# acbp-1 Acyl-CoA-binding protein homolog 1, Caenorhabditis elegans

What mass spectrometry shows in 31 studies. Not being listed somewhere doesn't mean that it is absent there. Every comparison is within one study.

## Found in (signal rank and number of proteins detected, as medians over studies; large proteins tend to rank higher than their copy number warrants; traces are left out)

whole body  #230 of 4900 (10 studies, middle half 160 to 490)
whole worm  #130 of 1400 (1 study)
adult worm  #170 of 2100 (1 study)
whole organism  #240 of 3800 (7 studies, 92 to 1800)
young adult  #350 of 4900 (3 studies, 130 to 800)
gonad  #270 of 2500 (1 study)
dauer larva  #320 of 3100 (1 study)
intestine  #330 of 2100 (1 study)
whole animal  #500 of 4700 (4 studies, 170 to 2600)
larva  #430 of 3300 (1 study)
L4 larva  #550 of 3800 (2 studies, 310 to 780)
embryo  #450 of 1900 (1 study)
germline  #410 of 720 (1 study)

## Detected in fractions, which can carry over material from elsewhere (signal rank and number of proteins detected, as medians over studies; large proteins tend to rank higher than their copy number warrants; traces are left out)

whole-animal lysate, soluble fraction  #280 of 4000 (1 study)

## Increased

whole adult C. elegans worms | day 5 vs day 1 of adulthood, wild type | 1.7x (n=4)
whole adult C. elegans worms | daf-2(e1370) vs wild type, both at day 15 of adulthood | 3.3x (n=4)

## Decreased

single whole adult Caenorhabditis elegans worms | adult day 10 vs adult day 1 | 3x (n=10)
single whole adult Caenorhabditis elegans worms | adult day 5 vs adult day 1 | 1.7x (n=11)
single whole adult Caenorhabditis elegans worms | adult day 10 vs adult day 5 | 1.9x (n=10)
whole adult C. elegans worms | day 15 vs day 1 of adulthood, wild type | 3.6x (n=4)
whole adult Caenorhabditis elegans worms fed E. coli HT115 | adult day 12 vs adult day 2, both control RNAi | 2.2x (n=5)
whole 4-day-old adult Caenorhabditis elegans EG1285 unc-47p::GFP GABAergic reporter worms | 200 µg/mL silica nanoparticles vs water mock control | 1.7x (n=6)
whole wild-type Caenorhabditis elegans worms grown on E. coli | metformin (100 mM) vs untreated, in wild-type worms | 1.5x (n=3)